# Glycerol-3-phosphate dehydrogenase 1-like protein (gpd1l) in Danio rerio

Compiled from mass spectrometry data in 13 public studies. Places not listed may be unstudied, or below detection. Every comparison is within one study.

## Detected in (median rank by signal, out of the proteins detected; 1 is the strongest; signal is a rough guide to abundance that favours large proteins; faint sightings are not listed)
• retina — rank 250 of 1300 (1 study)
• brain — rank 240 of 800 (1 study)
• liver — rank 630 of 5200 (1 study)
• PAC2 cells — rank 840 of 6400 (1 study)
• larva — rank 1300 of 6000 (1 study)
• sperm — rank 1200 of 4700 (1 study)
• larval trunk — rank 1500 of 5700 (1 study)
• ventricle — rank 1700 of 5000 (1 study)
• atrium — rank 1800 of 5300 (1 study)
• embryo — rank 1500 of 3800 (3 studies, 900 to 1600)
• endothelial cells — rank 1200 of 2000 (1 study)
• eye — rank 1600 of 2700 (1 study)